TCDM_01337 – Uncharacterized protein in Trypanosoma cruzi

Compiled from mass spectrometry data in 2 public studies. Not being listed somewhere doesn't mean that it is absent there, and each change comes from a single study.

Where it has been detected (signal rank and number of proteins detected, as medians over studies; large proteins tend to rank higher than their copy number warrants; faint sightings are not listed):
  cultured cells  rank 1500 of 3400 (2 studies, 1200 to 1800)

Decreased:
  metacyclic trypomastigotes vs epimastigotes — Trypanosoma cruzi Sylvio X10 metacyclic trypomastigotes purified from culture vs Trypanosoma cruzi Sylvio X10 epimastigotes from axenic culture — 2.1x (n=4)
  amastigotes vs epimastigotes — Trypanosoma cruzi Sylvio X10 amastigotes purified from infected H9-C2 cardiomyocyte cultures vs Trypanosoma cruzi Sylvio X10 epimastigotes from axenic culture — 6.9x (n=4)
  cell-derived trypomastigotes vs epimastigotes — Trypanosoma cruzi Sylvio X10 cell culture-derived trypomastigotes from infected H9-C2 cardiomyocyte cultures vs Trypanosoma cruzi Sylvio X10 epimastigotes from axenic culture — 2x (n=4)